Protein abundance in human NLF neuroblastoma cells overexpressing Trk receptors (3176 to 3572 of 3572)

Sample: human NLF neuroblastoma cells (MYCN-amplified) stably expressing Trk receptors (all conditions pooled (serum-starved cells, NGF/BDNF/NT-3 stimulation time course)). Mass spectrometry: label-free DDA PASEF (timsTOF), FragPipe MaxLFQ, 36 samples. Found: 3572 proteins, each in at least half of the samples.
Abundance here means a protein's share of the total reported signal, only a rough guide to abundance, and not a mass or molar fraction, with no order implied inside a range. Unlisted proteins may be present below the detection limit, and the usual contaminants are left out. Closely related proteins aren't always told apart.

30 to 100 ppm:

| symbol | description |
| --- | --- |
| ABHD11 | sn-1-specific diacylglycerol lipase ABHD11 |
| ABT1 | Activator of basal transcription 1 |
| ACAP2 | Arf-GAP with coiled-coil, ANK repeat and PH domain-containing protein 2 |
| ADGRL1 | Adhesion G protein-coupled receptor L1 |
| AFDN | Afadin |
| AHCTF1 | Protein ELYS |
| AKAP13 | A-kinase anchor protein 13 |
| AKAP8 | A-kinase anchor protein 8 |
| ALDH3A2 | Aldehyde dehydrogenase family 3 member A2 |
| ALDH5A1 | Succinate-semialdehyde dehydrogenase, mitochondrial |
| ALG5 | Dolichyl-phosphate beta-glucosyltransferase |
| AMFR | E3 ubiquitin-protein ligase AMFR |
| ANKHD1 | Ankyrin repeat and KH domain-containing protein 1 |
| ANKRD28 | Serine/threonine-protein phosphatase 6 regulatory ankyrin repeat subunit A |
| ANKS1A | Ankyrin repeat and SAM domain-containing protein 1A |
| ARB2A | Cotranscriptional regulator ARB2A |
| ARHGAP26 | Rho GTPase-activating protein 26 |
| ARHGAP35 | Rho GTPase-activating protein 35 |
| AS3MT | Arsenite methyltransferase |
| ASCC2 | Activating signal cointegrator 1 complex subunit 2 |
| ATP6V1H | V-type proton ATPase subunit H |
| AUH | Methylglutaconyl-CoA hydratase, mitochondrial |
| BAX | Apoptosis regulator BAX |
| BCAP29 | B-cell receptor-associated protein 29 |
| BCAT2 | Branched-chain-amino-acid aminotransferase, mitochondrial |
| BECN1 | Beclin-1 |
| BRD7 | Bromodomain-containing protein 7 |
| BRMS1 | Breast cancer metastasis-suppressor 1 |
| C18orf21 | UPF0711 protein C18orf21 |
| C18orf32 | UPF0729 protein C18orf32 |
| C19orf53 | Leydig cell tumor 10 kDa protein homolog |
| C1orf198 | Uncharacterized protein C1orf198 |
| C6orf120 | UPF0669 protein C6orf120 |
| CAAP1 | Caspase activity and apoptosis inhibitor 1 |
| CAP2 | Adenylyl cyclase-associated protein 2 |
| CASK | Peripheral plasma membrane protein CASK |
| CCDC22 | Coiled-coil domain-containing protein 22 |
| CCDC59 | Thyroid transcription factor 1-associated protein 26 |
| CCM2 | Cerebral cavernous malformations 2 protein |
| CCP110 | Centriolar coiled-coil protein of 110 kDa |
| CDC123 | Translation initiation factor eIF2 assembly protein |
| CDC73 | Parafibromin |
| CDKN1B | Cyclin-dependent kinase inhibitor 1B |
| CEP44 | Centrosomal protein of 44 kDa |
| CEP55 | Centrosomal protein of 55 kDa |
| CHD1L | Chromodomain-helicase-DNA-binding protein 1-like |
| CHD2 | Chromodomain-helicase-DNA-binding protein 2 |
| CHD5 | Chromodomain-helicase-DNA-binding protein 5 |
| COG7 | Conserved oligomeric Golgi complex subunit 7 |
| COLGALT2 | Procollagen galactosyltransferase 2 |
| COQ6 | Ubiquinone biosynthesis monooxygenase COQ6, mitochondrial |
| COQ7 | NADPH-dependent 3-demethoxyubiquinone 3-hydroxylase, mitochondrial |
| CPT1A | Carnitine O-palmitoyltransferase 1, liver isoform |
| CRIPT | Cysteine-rich PDZ-binding protein |
| CST3 | Cystatin-C |
| CTU1 | Cytoplasmic tRNA 2-thiolation protein 1 |
| CYBC1 | Cytochrome b-245 chaperone 1 |
| CYP20A1 | Cytochrome P450 20A1 |
| DBT | Lipoamide acyltransferase component of branched-chain alpha-keto acid dehydrogenase complex, mitochondrial |
| DCAF13 | DDB1- and CUL4-associated factor 13 |
| DCUN1D5 | DCN1-like protein 5 |
| DDA1 | DET1- and DDB1-associated protein 1 |
| DDB2 | DNA damage-binding protein 2 |
| DDI2 | Protein DDI1 homolog 2 |
| DDX55 | ATP-dependent RNA helicase DDX55 |
| DECR1 | 2,4-dienoyl-CoA reductase [(3E)-enoyl-CoA-producing], mitochondrial |
| DHX29 | ATP-dependent RNA helicase DHX29 |
| DLGAP4 | Disks large-associated protein 4 |
| DLGAP5 | Disks large-associated protein 5 |
| DNAJC17 | DnaJ homolog subfamily C member 17 |
| DNMT3A | DNA (cytosine-5)-methyltransferase 3A |
| EFL1 | Elongation factor-like GTPase 1 |
| EGLN1 | Egl nine homolog 1 |
| EOGT | EGF domain-specific O-linked N-acetylglucosamine transferase |
| EP400 | E1A-binding protein p400 |
| EPB41L5 | Band 4.1-like protein 5 |
| ETFB | Electron transfer flavoprotein subunit beta |
| EYA4 | Protein phosphatase EYA4 |
| FABP4 | Fatty acid-binding protein, adipocyte |
| FADS1 | Acyl-CoA (8-3)-desaturase |
| FAIM | Fas apoptotic inhibitory molecule 1 |
| FAM118A | Protein FAM118A |
| FAM210B | Protein FAM210B, mitochondrial |
| FDX1 | Adrenodoxin, mitochondrial |
| GABPB1 | GA-binding protein subunit beta-1 |
| GANAB | Neutral alpha-glucosidase AB |
| GCLC | Glutamate--cysteine ligase catalytic subunit |
| GGA1 | ADP-ribosylation factor-binding protein GGA1 |
| GLCCI1 | Glucocorticoid-induced transcript 1 protein |
| GMDS | GDP-mannose 4,6 dehydratase |
| GPATCH4 | G patch domain-containing protein 4 |
| GPATCH8 | G patch domain-containing protein 8 |
| GPC6 | Glypican-6 |
| GPR50 | Melatonin-related receptor |
| GPX1 | Glutathione peroxidase 1 |
| GSE1 | Genetic suppressor element 1 |
| GTF2H2C | General transcription factor IIH subunit 2-like protein |
| H6PD | GDH/6PGL endoplasmic bifunctional protein |
| HABP4 | Intracellular hyaluronan-binding protein 4 |
| HAUS5 | HAUS augmin-like complex subunit 5 |
| HEATR6 | HEAT repeat-containing protein 6 |
| HERC4 | Probable E3 ubiquitin-protein ligase HERC4 |
| HMBOX1 | Homeobox-containing protein 1 |
| HOOK3 | Protein Hook homolog 3 |
| IFIT5 | Interferon-induced protein with tetratricopeptide repeats 5 |
| IKBKG | NF-kappa-B essential modulator |
| INIP | SOSS complex subunit C |
| INTS14 | Integrator complex subunit 14 |
| IPO11 | Importin-11 |
| IRS2 | Insulin receptor substrate 2 |
| ISYNA1 | Inositol-3-phosphate synthase 1 |
| JAKMIP1 | Janus kinase and microtubule-interacting protein 1 |
| JMJD6 | Bifunctional arginine demethylase and lysyl-hydroxylase JMJD6 |
| KDM2A | Lysine-specific demethylase 2A |
| KIF13B | Kinesin-like protein KIF13B |
| KIF15 | Kinesin-like protein KIF15 |
| KIF1B | Kinesin-like protein KIF1B |
| KIF3A | Kinesin-like protein KIF3A |
| KIF3B | Kinesin-like protein KIF3B |
| KNTC1 | Kinetochore-associated protein 1 |
| KRR1 | KRR1 small subunit processome component homolog |
| LDAH | Lipid droplet-associated hydrolase |
| LIN7A | Protein lin-7 homolog A |
| LMF2 | Lipase maturation factor 2 |
| LNPEP | Leucyl-cystinyl aminopeptidase |
| LRRC1 | Leucine-rich repeat-containing protein 1 |
| LRRC8A | Volume-regulated anion channel subunit LRRC8A |
| LRSAM1 | E3 ubiquitin-protein ligase LRSAM1 |
| MACO1 | Macoilin |
| MAGED1 | Melanoma-associated antigen D1 |
| MANBAL | Protein MANBAL |
| MARK3 | MAP/microtubule affinity-regulating kinase 3 |
| MAZ | Myc-associated zinc finger protein |
| MBNL2 | Muscleblind-like protein 2 |
| MED1 | Mediator of RNA polymerase II transcription subunit 1 |
| METTL16 | RNA N(6)-adenosine-methyltransferase METTL16 |
| MICAL1 | [F-actin]-monooxygenase MICAL1 |
| MINPP1 | Multiple inositol polyphosphate phosphatase 1 |
| MMAB | Corrinoid adenosyltransferase MMAB |
| MORF4L1 | Mortality factor 4-like protein 1 |
| MOXD1 | DBH-like monooxygenase protein 1 |
| MRPL45 | Large ribosomal subunit protein mL45 |
| MRPS11 | Small ribosomal subunit protein uS11m |
| MRPS22 | Small ribosomal subunit protein mS22 |
| MTCH1 | Mitochondrial carrier homolog 1 |
| NACC1 | Nucleus accumbens-associated protein 1 |
| NADK2 | NAD kinase 2, mitochondrial |
| NAT14 | Probable N-acetyltransferase 14 |
| NAXE | NAD(P)H-hydrate epimerase |
| NCAPD3 | Condensin-2 complex subunit D3 |
| NCDN | Neurochondrin |
| NCOA7 | Nuclear receptor coactivator 7 |
| NDUFAF1 | Complex I intermediate-associated protein 30, mitochondrial |
| NDUFAF4 | NADH dehydrogenase [ubiquinone] 1 alpha subcomplex assembly factor 4 |
| NFIA | Nuclear factor 1 A-type |
| NFKB2 | Nuclear factor NF-kappa-B p100 subunit |
| NHSL2 | NHS-like protein 2 |
| NME3 | Nucleoside diphosphate kinase 3 |
| NME6 | Nucleoside diphosphate kinase 6 |
| NME7 | Nucleoside diphosphate kinase homolog 7 |
| NSD3 | Histone-lysine N-methyltransferase NSD3 |
| NT5DC2 | 5'-nucleotidase domain-containing protein 2 |
| NUDT3 | Diphosphoinositol polyphosphate phosphohydrolase 1 |
| NUP54 | Nucleoporin p54 |
| PAF1 | RNA polymerase II-associated factor 1 homolog |
| PALMD | Palmdelphin |
| PARP2 | Poly [ADP-ribose] polymerase 2 |
| PATL1 | Protein PAT1 homolog 1 |
| PBK | Lymphokine-activated killer T-cell-originated protein kinase |
| PBX1 | Pre-B-cell leukemia transcription factor 1 |
| PCYOX1L | Prenylcysteine oxidase 1-like |
| PDE12 | 2',5'-phosphodiesterase 12 |
| PDP1 | [Pyruvate dehydrogenase [acetyl-transferring]]-phosphatase 1, mitochondrial |
| PFDN5 | Prefoldin subunit 5 |
| PHF23 | PHD finger protein 23 |
| PI4KA | Phosphatidylinositol 4-kinase alpha |
| PIAS1 | E3 SUMO-protein ligase PIAS1 |
| PIBF1 | Progesterone-induced-blocking factor 1 |
| PJA2 | E3 ubiquitin-protein ligase Praja-2 |
| PKIA | cAMP-dependent protein kinase inhibitor alpha |
| PMVK | Phosphomevalonate kinase |
| POLD3 | DNA polymerase delta subunit 3 |
| POLR2G | DNA-directed RNA polymerase II subunit RPB7 |
| PPIE | Peptidyl-prolyl cis-trans isomerase E |
| PPM1B | Protein phosphatase 1B |
| PPM1F | Protein phosphatase 1F |
| PPP1R12C | Protein phosphatase 1 regulatory subunit 12C |
| PPP1R7 | Protein phosphatase 1 regulatory subunit 7 |
| PRKAG1 | 5'-AMP-activated protein kinase subunit gamma-1 |
| PRPF18 | Pre-mRNA-splicing factor 18 |
| PTCD1 | Pentatricopeptide repeat-containing protein 1, mitochondrial |
| PTPA | Serine/threonine-protein phosphatase 2A activator |
| Q6ZSR9 | Uncharacterized protein FLJ45252 |
| QSER1 | Glutamine and serine-rich protein 1 |
| RAB32 | Ras-related protein Rab-32 |
| RAB39B | Ras-related protein Rab-39B |
| RAB4A | Ras-related protein Rab-4A |
| RAC3 | Ras-related C3 botulinum toxin substrate 3 |
| RALB | Ras-related protein Ral-B |
| RBM19 | Probable RNA-binding protein 19 |
| RBM38 | RNA-binding protein 38 |
| RBM45 | RNA-binding protein 45 |
| RCC1L | RCC1-like G exchanging factor-like protein |
| RCOR1 | REST corepressor 1 |
| RHBDD2 | Rhomboid domain-containing protein 2 |
| RIOK3 | Serine/threonine-protein kinase RIO3 |
| RNPC3 | RNA-binding region-containing protein 3 |
| RP2 | Protein XRP2 |
| RPL22L1 | Ribosomal protein eL22-like |
| RPUSD2 | Pseudouridylate synthase RPUSD2 |
| RRM2 | Ribonucleoside-diphosphate reductase subunit M2 |
| RWDD1 | RWD domain-containing protein 1 |
| SAP30 | Histone deacetylase complex subunit SAP30 |
| SCAF8 | SR-related and CTD-associated factor 8 |
| SEC24A | Protein transport protein Sec24A |
| SGF29 | SAGA-associated factor 29 |
| SGTB | Small glutamine-rich tetratricopeptide repeat-containing protein beta |
| SIPA1L2 | Signal-induced proliferation-associated 1-like protein 2 |
| SIRT6 | NAD-dependent protein deacylase sirtuin-6 |
| SLC12A4 | Solute carrier family 12 member 4 |
| SLC25A24 | Mitochondrial adenyl nucleotide antiporter SLC25A24 |
| SLC39A10 | Zinc transporter ZIP10 |
| SLC4A1AP | Kanadaptin |
| SLC4A7 | Sodium bicarbonate cotransporter 3 |
| SMAD2 | Mothers against decapentaplegic homolog 2 |
| SP3 | Transcription factor Sp3 |
| SPAG7 | Sperm-associated antigen 7 |
| SPATS2 | Spermatogenesis-associated serine-rich protein 2 |
| SPTLC2 | Serine palmitoyltransferase 2 |
| SRC | Proto-oncogene tyrosine-protein kinase Src |
| SSBP2 | Single-stranded DNA-binding protein 2 |
| STK38 | Serine/threonine-protein kinase 38 |
| STX18 | Syntaxin-18 |
| STX5 | Syntaxin-5 |
| TBC1D10B | TBC1 domain family member 10B |
| TBL2 | Transducin beta-like protein 2 |
| TCEAL4 | Transcription elongation factor A protein-like 4 |
| TCF4 | Transcription factor 4 |
| TDP1 | Tyrosyl-DNA phosphodiesterase 1 |
| TENM4 | Teneurin-4 |
| TGOLN2 | Trans-Golgi network integral membrane protein 2 |
| THG1L | Probable tRNA(His) guanylyltransferase |
| TIMM29 | Mitochondrial import inner membrane translocase subunit Tim29 |
| TM9SF2 | Transmembrane 9 superfamily member 2 |
| TMED3 | Transmembrane emp24 domain-containing protein 3 |
| TMX3 | Protein disulfide-isomerase TMX3 |
| TNIK | TRAF2 and NCK-interacting protein kinase |
| TRAPPC8 | Trafficking protein particle complex subunit 8 |
| TRIM65 | E3 ubiquitin-protein ligase TRIM65 |
| TRIM9 | E3 ubiquitin-protein ligase TRIM9 |
| TRIP11 | Thyroid receptor-interacting protein 11 |
| TSC22D1 | TSC22 domain family protein 1 |
| TTC28 | Tetratricopeptide repeat protein 28 |
| TTC5 | Tetratricopeptide repeat protein 5 |
| TUT7 | Terminal uridylyltransferase 7 |
| UAP1 | UDP-N-acetylhexosamine pyrophosphorylase |
| UBR7 | Putative E3 ubiquitin-protein ligase UBR7 |
| UFD1 | Ubiquitin recognition factor in ER-associated degradation protein 1 |
| UNC119B | Protein unc-119 homolog B |
| USP19 | Ubiquitin carboxyl-terminal hydrolase 19 |
| UTP23 | rRNA-processing protein UTP23 homolog |
| VPS41 | Vacuolar protein sorting-associated protein 41 homolog |
| WAPL | Wings apart-like protein homolog |
| WDCP | WD repeat and coiled-coil-containing protein |
| WDR59 | GATOR2 complex protein WDR59 |
| XKR7 | XK-related protein 7 |
| XPNPEP3 | Xaa-Pro aminopeptidase 3 |
| XRN1 | 5'-3' exoribonuclease 1 |
| YBX3 | Y-box-binding protein 3 |
| ZFAND5 | AN1-type zinc finger protein 5 |
| ZFAND6 | AN1-type zinc finger protein 6 |
| ZFHX4 | Zinc finger homeobox protein 4 |
| ZNF121 | Zinc finger protein 121 |
| ZNF221 | Zinc finger protein 221 |
| ZNF24 | Zinc finger protein 24 |
| ZNF346 | Zinc finger protein 346 |
| ZNF460 | Zinc finger protein 460 |
| ZNF521 | Zinc finger protein 521 |
| ZNF581 | Zinc finger protein 581 |
| ZNF66 | Zinc finger protein 66 |
| ZNF664 | Zinc finger protein 664 |

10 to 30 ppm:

| symbol | name |
| --- | --- |
| AFF4 | AF4/FMR2 family member 4 |
| AHDC1 | Transcription factor Gibbin |
| AKAP9 | A-kinase anchor protein 9 |
| APOBEC3C | DNA dC->dU-editing enzyme APOBEC-3C |
| ARFGEF1 | Brefeldin A-inhibited guanine nucleotide-exchange protein 1 |
| ARFIP2 | Arfaptin-2 |
| ARHGEF28 | Rho guanine nucleotide exchange factor 28 |
| BAZ2A | Bromodomain adjacent to zinc finger domain protein 2A |
| BRD9 | Bromodomain-containing protein 9 |
| BUB1B | Mitotic checkpoint serine/threonine-protein kinase BUB1 beta |
| C2orf49 | Ashwin |
| CAMK1D | Calcium/calmodulin-dependent protein kinase type 1D |
| CCDC97 | Coiled-coil domain-containing protein 97 |
| CDK11B | Cyclin-dependent kinase 11B |
| CDKN2C | Cyclin-dependent kinase 4 inhibitor C |
| CHML | Rab proteins geranylgeranyltransferase component A 2 |
| COX15 | Heme A synthase COX15 |
| DCAF10 | DDB1- and CUL4-associated factor 10 |
| DCAF8 | DDB1- and CUL4-associated factor 8 |
| DDX28 | Probable ATP-dependent RNA helicase DDX28 |
| DENND4C | DENN domain-containing protein 4C |
| DIAPH2 | Protein diaphanous homolog 2 |
| DRAP1 | Dr1-associated corepressor |
| DSCC1 | Sister chromatid cohesion protein DCC1 |
| DUSP12 | Dual specificity protein phosphatase 12 |
| DVL2 | Segment polarity protein dishevelled homolog DVL-2 |
| EHBP1 | EH domain-binding protein 1 |
| EPC1 | Enhancer of polycomb homolog 1 |
| ERLEC1 | Endoplasmic reticulum lectin 1 |
| FAM118B | Protein FAM118B |
| FAM20B | Glycosaminoglycan xylosylkinase |
| FLII | Protein flightless-1 homolog |
| GAK | Cyclin-G-associated kinase |
| GNAI1 | Guanine nucleotide-binding protein G(i) subunit alpha-1 |
| GTF2B | Transcription initiation factor IIB |
| GTSE1 | G2 and S phase-expressed protein 1 |
| H2BK1 | Histone H2B type 2-K1 |
| HDAC4 | Histone deacetylase 4 |
| HEATR5B | HEAT repeat-containing protein 5B |
| HPS6 | BLOC-2 complex member HPS6 |
| IPO8 | Importin-8 |
| IRF2BP1 | Interferon regulatory factor 2-binding protein 1 |
| IVNS1ABP | Influenza virus NS1A-binding protein |
| LCMT2 | tRNA wybutosine-synthesizing protein 4 |
| LRBA | Lipopolysaccharide-responsive and beige-like anchor protein |
| LSM5 | U6 snRNA-associated Sm-like protein LSm5 |
| MAP2K3 | Dual specificity mitogen-activated protein kinase kinase 3 |
| MAU2 | MAU2 chromatid cohesion factor homolog |
| MCRS1 | Microspherule protein 1 |
| MED8 | Mediator of RNA polymerase II transcription subunit 8 |
| MLF2 | Myeloid leukemia factor 2 |
| MMGT1 | ER membrane protein complex subunit 5 |
| MNAT1 | CDK-activating kinase assembly factor MAT1 |
| MPRIP | Myosin phosphatase Rho-interacting protein |
| MRPL10 | Large ribosomal subunit protein uL10m |
| MRPL30 | Large ribosomal subunit protein uL30m |
| MRPL39 | Large ribosomal subunit protein mL39 |
| MT-CO3 | Cytochrome c oxidase subunit 3 |
| NBAS | NBAS subunit of NRZ tethering complex |
| NBDY | Negative regulator of P-body association |
| NCOR1 | Nuclear receptor corepressor 1 |
| NR3C1 | Glucocorticoid receptor |
| NSUN4 | 5-cytosine rRNA methyltransferase NSUN4 |
| NT5DC3 | 5'-nucleotidase domain-containing protein 3 |
| OTULIN | Ubiquitin thioesterase otulin |
| PCIF1 | mRNA (2'-O-methyladenosine-N(6)-)-methyltransferase |
| PCLAF | PCNA-associated factor |
| PDCL | Phosducin-like protein |
| PGP | Glycerol-3-phosphate phosphatase |
| PKIB | cAMP-dependent protein kinase inhibitor beta |
| PLK1 | Serine/threonine-protein kinase PLK1 |
| PRORP | Mitochondrial ribonuclease P catalytic subunit |
| PTCD3 | Small ribosomal subunit protein mS39 |
| QTRT1 | Queuine tRNA-ribosyltransferase catalytic subunit 1 |
| RALYL | RNA-binding Raly-like protein |
| RNF114 | E3 ubiquitin-protein ligase RNF114 |
| RNF25 | E3 ubiquitin-protein ligase RNF25 |
| RPS6KA5 | Ribosomal protein S6 kinase alpha-5 |
| RSRC2 | Arginine/serine-rich coiled-coil protein 2 |
| SENP3 | Sentrin-specific protease 3 |
| SIPA1L1 | Signal-induced proliferation-associated 1-like protein 1 |
| SLC25A12 | Electrogenic aspartate/glutamate antiporter SLC25A12, mitochondrial |
| SLC39A6 | Zinc transporter ZIP6 |
| SP100 | Nuclear autoantigen Sp-100 |
| SP110 | Sp110 nuclear body protein |
| SPAG5 | Sperm-associated antigen 5 |
| SPEN | Msx2-interacting protein |
| SRPK2 | SRSF protein kinase 2 |
| STX16 | Syntaxin-16 |
| TAF5 | Transcription initiation factor TFIID subunit 5 |
| TAOK1 | Serine/threonine-protein kinase TAO1 |
| TARBP2 | RISC-loading complex subunit TARBP2 |
| TERF2 | Telomeric repeat-binding factor 2 |
| TMEM263 | Transmembrane protein 263 |
| TMEM33 | Transmembrane protein 33 |
| TMEM97 | Sigma intracellular receptor 2 |
| TMOD1 | Tropomodulin-1 |
| TNRC6B | Trinucleotide repeat-containing gene 6B protein |
| TTC32 | Tetratricopeptide repeat protein 32 |
| TUBB1 | Tubulin beta-1 chain |
| UBR1 | E3 ubiquitin-protein ligase UBR1 |
| USP16 | Ubiquitin carboxyl-terminal hydrolase 16 |
| USP33 | Ubiquitin carboxyl-terminal hydrolase 33 |
| USP9Y | Ubiquitin carboxyl-terminal hydrolase 9Y |
| WASHC4 | WASH complex subunit 4 |
| WDR6 | tRNA (34-2'-O)-methyltransferase regulator WDR6 |
| XRCC4 | DNA repair protein XRCC4 |
| YME1L1 | ATP-dependent zinc metalloprotease YME1L1 |
| ZC3H8 | Zinc finger CCCH domain-containing protein 8 |
| ZNF579 | Zinc finger protein 579 |
| ZNF629 | Zinc finger protein 629 |

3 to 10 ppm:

| gene | protein name |
| --- | --- |
| FRS2 | Fibroblast growth factor receptor substrate 2 |
| GCC2 | GRIP and coiled-coil domain-containing protein 2 |
| TENT4B | Terminal nucleotidyltransferase 4B |
| WDR76 | WD repeat-containing protein 76 |
| ZBTB11 | Zinc finger and BTB domain-containing protein 11 |